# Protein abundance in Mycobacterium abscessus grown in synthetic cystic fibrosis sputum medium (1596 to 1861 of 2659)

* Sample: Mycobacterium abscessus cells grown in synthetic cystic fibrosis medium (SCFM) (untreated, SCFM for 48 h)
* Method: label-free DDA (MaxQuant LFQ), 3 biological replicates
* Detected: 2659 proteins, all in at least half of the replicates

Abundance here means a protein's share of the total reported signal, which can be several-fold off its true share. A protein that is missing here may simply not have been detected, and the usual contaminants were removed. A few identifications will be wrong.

gene	protein id	protein name	amount (ppm)
MAB_1112c	B1MKA8	Putative quinone oxidoreductase	74
nnrE	B1MG70	Bifunctional NAD(P)H-hydrate repair enzyme	74
MAB_2592c	B1MBQ2	Phytanoyl-CoA dioxygenase	74
MAB_0929	B1MJ65	p-aminobenzoate N-oxygenase AurF	74
MAB_1190	B1MKI6	Transmembrane protein	74
MAB_3217	B1MDH2	CsbD-like domain-containing protein	73
MAB_2959	B1MCR6	Putative acetyltransferase	73
MAB_2786	B1MC94	Secreted protein	73
MAB_4198	B1MIQ0	KANL3/Tex30 alpha/beta hydrolase-like domain-containing protein	73
MAB_3511c	B1MEY1	DNA 3-5 helicase	73
trpD	B1MP01	Anthranilate phosphoribosyltransferase	73
MAB_4173	B1MIM5	Rieske-type oxygenase	73
MAB_1991c	B1MP22	Integral-membrane protein	73
MAB_1337c	B1MLJ8	Putative transcriptional regulator, AraC family	73
MAB_3156c	B1MDB2	Probable Cob(I)alamin adenosyltransferase (CobO)	73
MAB_1562	B1MMT5	Thioesterase	73
MAB_4885	B1MMG8	HTH cro/C1-type domain-containing protein	73
MAB_2159	B1MAG9	tRNA (adenine(58)-N(1))-methyltransferase TrmI	72
MAB_2997c	B1MCV4	RecG wedge domain-containing protein	72
MAB_4936	B1MML9	Secreted protein	72
MAB_1379c	B1MLN8	Putative transcriptional regulator, TetR family	72
MAB_0274c	B1MFH4	DUF4334 domain-containing protein	72
MAB_2985c	B1MCU2	Coproporphyrinogen III oxidase	71
MAB_0117c	B1MEF3	Peptidase	71
MAB_4381c	B1MJU5	Putative transcriptional regulator, LysR family	71
MAB_2068c	B1MP98	Putative transcriptional regulator	71
MAB_3605	B1MF74	Exonuclease	71
MAB_1842c	B1MNM4	Catalase-related peroxidase	71
MAB_0931c	B1MJ67	Putative glyoxalase/bleomycin resistance protein	71
MAB_1426	B1MLT5	Putative cytochrome P450	71
MAB_4457	B1MK19	Putative cytochrome P450	71
MAB_0090c	B1MEC6	Probable oxidoreductase EphD	71
MAB_0484	B1MGP9	Putative hydrolase/esterase/lipase	71
MAB_0352	B1MFQ1	PknH-like extracellular domain-containing protein	71
MAB_3388c	B1MDZ5	phosphoserine phosphatase	70
MAB_3613c	B1MF82	dTDP-4-dehydrorhamnose reductase	70
MAB_1710c	B1MN83	Serine aminopeptidase S33 domain-containing protein	69
purU	B1MLG7	Formyltetrahydrofolate deformylase	69
MAB_4324c	B1MJN9	Putative acetyltransferase, GNAT	69
MAB_3976c	B1MHG9	Possible thioredoxin	69
MAB_3719c	B1MG48	Putative cholesterol oxidase ChoD	69
MAB_2089	B1MPB9	Transcriptional regulator	69
MAB_1456c	B1MLW5	Corrinoid adenosyltransferase	69
MAB_4751	B1MM34	PNPLA domain-containing protein	69
pyrR	B1MCE0	Bifunctional protein PyrR	69
MAB_0592c	B1MH06	DoxX family membrane protein	69
uvrB	B1MAW8	UvrABC system protein B	69
MAB_4086	B1MID8	Possible TetR-family transcriptional regulator	69
MAB_4626c	B1ML50	Probable fatty-acid-CoA ligase FadD	69
MAB_3484c	B1MEV4	Uncharacterized protein	69
murA	O32849	UDP-N-acetylglucosamine 1-carboxyvinyltransferase	69
MAB_4629	B1ML53	VOC domain-containing protein	68
MAB_2845	B1MCF3	Probable trans-aconitate methyltransferase	68
MAB_4222	B1MIS4	Transmembrane protein	68
MAB_0952	B1MJ88	3-oxoacyl-[acyl-carrier-protein] reductase	68
MAB_3420c	B1ME27	Putative short-chain dehydrogenase/reductase	68
MAB_0185c	B1MEM1	Probable arabinosyltransferase B	68
MAB_4282c	B1MIY4	Isoniazid inductible gene protein IniC	68
recR	B1MFL9	Recombination protein RecR	68
MAB_3080	B1MD37	Putative antibiotic biosynthesis monooxygenase	68
MAB_2199c	B1MAK9	Probable precorrin-8X methylmutase CobH	68
MAB_2648c	B1MBV7	Putative transcriptional regulator, MarR family	68
MAB_3360c	B1MDW7	NAD(P)-binding domain-containing protein	68
MAB_3723c	B1MG52	Anti-sigma-D factor RsdA sigma factor binding region domain-containing protein	68
MAB_4248c	B1MIV0	Thioesterase domain-containing protein	67
MAB_3875	B1MH68	Putative transcriptional regulator, TetR family	67
MAB_2978	B1MCT5	Arabinosyltransferase AftC	67
MAB_1905	B1MNT7	Putative phosphoglycerate mutase	67
MAB_3855c	B1MGI4	Putative lipoprotein LprC	67
MAB_2902	B1MCL0	DUF1990 domain-containing protein	67
MAB_3691c	B1MG20	DUF3017 domain-containing protein	67
MAB_3513c	B1MEY3	NAD(+) diphosphatase	67
MAB_2736c	B1MC44	Probable macrolide ABC transporter, ATP-binding protein	67
MAB_1291	B1MKT7	Methyltransferase family protein	67
bioB	B1MBZ3	Biotin synthase	66
MAB_4650c	B1ML74	Putative pyruvate carboxyltransferase	66
MAB_2109	B1MPD9	Putative phosphoglycerate/bisphosphoglycerate mutase	66
MAB_0584	B1MGZ8	Acyl-CoA dehydrogenase C-terminal domain-containing protein	66
MAB_4913c	B1MMJ6	Putative short chain dehydrogenase/reductase	66
MAB_2311	B1MAX1	Probable peptidase	66
MAB_1819c	B1MNK2	Uncharacterized protein	66
MAB_1175	B1MKH1	Probable 4-hydroxybutyrate CoA-transferase AbfT	66
mtnP	B1MHE9	S-methyl-5-thioadenosine phosphorylase	66
MAB_2577	B1MBN7	Putative TetR-family transcriptional regulator	66
MAB_4519c	B1MKU3	Putative two-component system response regulator,LuxR family	66
MAB_1043c	B1MJH7	Putative oxidoreductase	66
MAB_3839c	B1MGG8	Putative transcriptional regulator, AsnC family	66
MAB_1523c	B1MMP7	Integral membrane protein	66
MAB_1664c	B1MN37	Transcription regulator of the Arc/MetJ class	66
MAB_3007c	B1MCW4	Inositol-1-monophosphatase	66
egtC	B1MFS0	Gamma-glutamyl-hercynylcysteine sulfoxide hydrolase	65
MAB_4112c	B1MIG4	Putative glycosyltransferase GtfA	65
MAB_4270c	B1MIX2	Probable heat shock protein transcriptional regulator HspR	65
MAB_2675	B1MBY4	Nudix hydrolase domain-containing protein	65
MAB_2507	B1MBG7	Putative oxidoreductase	65
MAB_2301	B1MAW1	Putative membrane protein, mmpL	65
MAB_4413c	B1MJX6	Putative decarboxylase	65
MAB_1059c	B1MJJ3	Luciferase-like domain-containing protein	65
MAB_3093c	B1MD49	Transmembrane protein	65
MAB_1707	B1MN80	Deoxyguanosinetriphosphate triphosphohydrolase-like protein	65
MAB_3077c	B1MD34	Secreted protein	65
MAB_1425	B1MLT4	Uncharacterized protein	65
MAB_3973c	B1MHG6	Possible cytochrome C-type biogenesis protein CcsA	65
MAB_1458	B1MLW7	Conserved hypothetical transmembrane protein	64
MAB_1173c	B1MKG9	HTH cro/C1-type domain-containing protein	64
MAB_4544c	B1MKW8	Diacylglycerol O-acyltransferase	64
MAB_0749	B1MI23	Probable phosphate import ABC transporter ATP-binding protein PstB	64
glnD	B1MDJ5	Bifunctional uridylyltransferase/uridylyl-removing enzyme	64
MAB_2745c	B1MC53	Possible SUF system FeS assembly protein	64
MAB_1659c	B1MN32	sulfate adenylyltransferase	64
lpqB	B1MF58	Lipoprotein LpqB	64
MAB_3727c	B1MG56	DUF4333 domain-containing protein	64
MAB_1691	B1MN64	Carrier domain-containing protein	64
MAB_3633	B1MFA1	Nucleoside triphosphate pyrophosphatase	64
MAB_3615	B1MF84	TIGR03089 family protein	63
MAB_2474	B1MBD4	NlpC/P60 domain-containing protein	63
MAB_0085c	B1MEC1	Putative transcriptional regulator	63
MAB_3711	B1MG40	Putative nucleoside hydrolase IunH	63
MAB_2808c	B1MCB6	Riboflavin biosynthesis protein RibD	63
MAB_3526c	B1MEZ6	Peptidase metallopeptidase domain-containing protein	63
MAB_2084	B1MPB4	alcohol dehydrogenase	63
MAB_3026c	B1MCY3	DUF3039 domain-containing protein	63
MAB_0902	B1MJ40	Probable beta-ketoadipyl-CoA thiolase	63
MAB_2687c	B1MBZ6	8-amino-7-oxononanoate synthase (BioF)	63
MAB_0089c	B1MEC5	Metal-dependent hydrolase	63
MAB_3885	B1MH78	DAGKc domain-containing protein	63
MAB_2875	B1MCI3	Beta-lactamase (Penicillinase)	63
glmM	B1MG79	Phosphoglucosamine mutase	63
MAB_3790	B1MGC0	Sensor domain-containing protein	62
MAB_1048c	B1MJI2	Probable class II aldolase	62
MAB_2701	B1MC10	Probable L-asparaginase	62
MAB_3977c	B1MHH0	Histidine phosphatase family protein	62
MAB_1209	B1MKK5	Isoprenyl transferase	62
MAB_2381	B1MB41	Probable oxidoreductase	62
MAB_3767c	B1MG96	Sensor domain-containing protein	62
MAB_1319	B1MLI0	FO synthase	62
MAB_3548c	B1MF18	Putative fatty acid desaturase	62
MAB_2833	B1MCE1	Probable beta-lactamase	62
MAB_1680	B1MN53	Transmembrane protein	62
MAB_4340c	B1MJQ5	Probable fatty-acid-CoA synthetase FadD	62
MAB_4246	B1MIU8	Putative Na+/H+ antiporter	62
MAB_1177	B1MKH3	Uncharacterized protein	62
MAB_3854	B1MGI3	DUF3060 domain-containing protein	62
MAB_0527c	B1MGU2	Possible monooxygenase (Luciferase-like)	62
MAB_0254c	B1MFF4	Putative phosphoglycerate mutase	62
MAB_3387	B1MDZ4	Putative GntR-family regulatory protein	62
MAB_1913	B1MNU5	Ribonuclease II/R domain-containing protein	61
MAB_1633	B1MN06	Putative DNA polymerase III delta subunit	61
MAB_2860c	B1MCG8	Deazaflavin-dependent nitroreductase	61
MAB_1085c	B1MK83	5-formyltetrahydrofolate cyclo-ligase	61
MAB_2714c	B1MC22	DoxX-like family protein	61
MAB_p09	B1MAE2	Probable FAD-dependent pyridine nucleotide-disulphide oxidoreductase	61
MAB_1410c	B1MLR9	Hypothetical histidine triad (HIT) protein	61
MAB_0056c	B1ME92	ATP-dependent helicase HrpA	61
MAB_1205	B1MKK1	DUF255 domain-containing protein	61
MAB_2271c	B1MAT1	Lipoprotein	61
hemA	B1MHI6	Glutamyl-tRNA reductase	60
MAB_0172	B1MEK8	Probable phosphoesterase	60
MAB_0510c	B1MGS5	Probable non-ribosomal peptide synthase	60
MAB_3425c	B1ME32	Putative cobalamin synthesis protein	60
MAB_1988c	B1MP19	non-specific serine/threonine protein kinase	60
MAB_0622c	B1MH36	Probable dehydrogenase	60
MAB_1093c	B1MK90	Putative L-cysteine desulfurase	60
MAB_0492	B1MGQ7	Regulator component	60
MAB_1385	B1MLP4	Probable lipoprotein LpqZ	60
MAB_2404	B1MB64	HTH merR-type domain-containing protein	60
MAB_0437c	B1MGK2	DUF3892 domain-containing protein	60
MAB_4104	B1MIF6	Putative glycosyltransferase GtfB	60
MAB_2198c	B1MAK8	Probable cobalamin biosynthesis protein CobI	59
MAB_0883c	B1MJ21	DNA-binding protein	59
MAB_3438	B1MEQ8	Putative short-chain dehydrogenase/reductase	59
MAB_2369	B1MB29	Hypothetical segregation and condensation protein B	59
MAB_1874	B1MNQ6	Putative oxidoreductase	59
MAB_2818c	B1MCC6	Putative hydrolase	58
MAB_4190	B1MIP2	Lipoprotein	58
MAB_4730	B1MM13	Putative LysR-family transcriptional regulator	58
MAB_0157	B1MEJ3	Hypothetical transcriptional regulator, MarR	58
MAB_3364	B1MDX1	Methyltransferase type 11 domain-containing protein	58
fmt	B1MCB9	Methionyl-tRNA formyltransferase	58
MAB_2606c	B1MBR6	Putative transcriptional regulator, TetR family	58
MAB_4920c	B1MMK3	Glycogen debranching protein	58
MAB_1526	B1MMQ0	Putative short chain dehydrogenase/reductase	58
MAB_3677	B1MG06	Possible transposase fusion protein	58
MAB_3947	B1MHE0	Possible oxidoreductase	58
MAB_3379	B1MDY6	Pyrrolo-quinoline quinone	58
MAB_3074c	B1MD31	Probable cell division protein FtsK	58
MAB_2720	B1MC28	Uncharacterized protein	58
MAB_4570c	B1MKZ4	Probable enoyl-CoA hydratase/isomerase	58
MAB_1341	B1MLK2	Cytokinin riboside 5-monophosphate phosphoribohydrolase	58
MAB_2850c	B1MCF8	Putative pre-16S rRNA nuclease	58
MAB_1149	B1MKE5	Probable transcriptional regulator, TetR family	58
MAB_1601c	B1MMX4	Putative monooxygenase	57
MAB_3177	B1MDD3	Putative FAD-dependent pyridine nucleotide-disulphide oxidoreductase	57
MAB_2359	B1MB19	Cytotoxin/haemolysin homologue TlyA	57
MAB_4551c	B1MKX5	Possible lysophospholipase	57
MAB_4338c	B1MJQ3	Dimethyladenosine transferase	57
MAB_3535	B1MF05	isochorismate synthase	57
MAB_3148c	B1MDA4	Probable polyketide synthase Pks5	57
proB	B1MMY6	Glutamate 5-kinase	57
MAB_3702	B1MG31	Putative tRNA (cytidine(34)-2-O)-methyltransferase	57
murI	B1MLZ1	Glutamate racemase	57
MAB_2638c	B1MBU7	Probable acyl-CoA thioesterase	57
MAB_3183c	B1MDD9	Probable dienelactone hydrolase	57
MAB_3733c	B1MG62	SnoaL-like domain-containing protein	57
MAB_4353	B1MJR8	Thioesterase domain-containing protein	56
MAB_2823c	B1MCD1	Guanylate kinase	56
MAB_3094c	B1MD50	Multimeric flavodoxin WrbA	56
MAB_0938c	B1MJ74	Probable conserved polyketide synthase associated protein PapA3	56
MAB_2968	B1MCS5	Putative transcriptional regulator, TetR family	56
MAB_0536	B1MGV1	7,8-dihydroneopterin aldolase	56
MAB_0840c	B1MIB2	DNA-binding protein	56
MAB_1347c	B1MLK8	Pyridoxamine 5-phosphate oxidase putative domain-containing protein	56
MAB_2294c	B1MAV4	Probable monooxygenase	56
MAB_1620	B1MMZ3	von Willebrand factor type A (VWA) domain-containing protein	56
MAB_2401	B1MB61	DUF881 domain-containing protein	56
ftsQ	B1MP39	Cell division protein FtsQ	56
lnt	B1MAL6	Apolipoprotein N-acyltransferase	56
MAB_3596c	B1MF65	Putative transcriptional regulator, TetR family	56
MAB_2225c	B1MAN5	Probable peptidase	56
whiB	B1MFV8	Transcriptional regulator WhiB	55
MAB_2128c	B1MPF8	PAC2 family protein	55
MAB_3687	B1MG16	Probable o-acetylhomoserine sulfhydrylase MetC (Homocysteine synthase)	55
truB	B1MD72	tRNA pseudouridine synthase B	55
MAB_2189	B1MAJ9	Probable ATP-dependent DNA helicase HelY	55
MAB_1677	B1MN50	Uncharacterized protein	55
MAB_3852c	B1MGI1	Putative transcriptional regulator, TetR family	55
MAB_2528c	B1MBI8	Rho termination factor N-terminal domain-containing protein	55
MAB_3791	B1MGC1	Lipoprotein	55
MAB_3047c	B1MD04	Transmembrane protein	55
coaA	B1MKN0	Pantothenate kinase	55
MAB_0358	B1MFQ7	Hypothetical conserved membrane protein PknM or conserved lipoprotein LppH	55
purN	B1MJJ7	Phosphoribosylglycinamide formyltransferase	55
MAB_4586c	B1ML10	Putative S-adenosyl-L-methionine-dependent methyltransferase MAB_4586c	55
MAB_3219	B1MDH4	Acid stress chaperone HdeA	55
MAB_2988	B1MCU5	HRDC domain-containing protein	54
MAB_3565	B1MF34	Putative transcriptional regulator, TetR family	54
MAB_4853c	B1MMD6	Probable cation-transporting ATPase G	54
MAB_4250	B1MIV2	Peptidase M50	54
MAB_0618	B1MH32	Probable lipid transfer protein or keto acyl-CoA thiolase Ltp2	54
MAB_3666	B1MFZ5	YbaB/EbfC family DNA-binding protein	54
MAB_4223	B1MIS5	Probable glutamine-binding protein GlnH	54
MAB_1054	B1MJI8	ATP-dependent DNA helicase	54
MAB_0590c	B1MH04	Uncharacterized protein	54
MAB_2665c	B1MBX4	inositol-phosphate phosphatase	54
MAB_2854c	B1MCG2	DUF3097 domain-containing protein	54
MAB_2357	B1MB17	HAD-superfamily hydrolase	54
MAB_1668	B1MN41	PhoH-like protein	54
MAB_1235	B1MKN1	CalR9 protein	54
MAB_1351c	B1MLL2	Putative glycosyltransferase	53
MAB_4866c	B1MME9	Uncharacterized protein	53
MAB_4229c	B1MIT1	DUF385 domain-containing protein	53
MAB_2152	B1MAG2	Putative transcriptional regulator, TetR family	53
MAB_2146	B1MAF6	NADH-quinone oxidoreductase, M subunit NuoM	53
apt	B1MCI5	Adenine phosphoribosyltransferase	53
MAB_1004c	B1MJD8	DUF3329 domain-containing protein	53
MAB_0280	B1MFI0	DNA ligase-like protein	53
MAB_1674c	B1MN47	Putative amidase AmiA2	53
MAB_4162c	B1MIL4	Putative 2-nitropropane dioxygenase	53
MAB_1995c	B1MP26	N-acetyltransferase domain-containing protein	53
MAB_3273c	B1MDN0	Putative transcriptional regulator, TetR family	53
MAB_0429	B1MFX8	Putative oligopeptide ABC transporter,ATP-binding protein	52
MAB_0435c	B1MGK0	Putative transcriptional regulator	52
MAB_0616	B1MH30	Nucleic acid-binding protein	52
MAB_3014	B1MCX1	Putative FAD-dependent pyridine nucleotide-disulphide oxidoreductase, similar to mercuric reductases protein	52
MAB_1464	B1MLX3	DUF3817 domain-containing protein	52
MAB_1280c	B1MKS6	WXG100 family type VII secretion target	52